**Cavia porcellus HYOU1 – Uncharacterized protein**

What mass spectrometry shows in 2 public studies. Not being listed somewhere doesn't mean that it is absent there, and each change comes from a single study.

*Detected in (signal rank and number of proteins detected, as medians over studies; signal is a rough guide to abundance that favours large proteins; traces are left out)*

sclera [#340 of 6100 (1 study)]
retina [#390 of 6600 (1 study)]
choroid [#550 of 6700 (1 study)]
cochlea [#360 of 1300 (1 study)]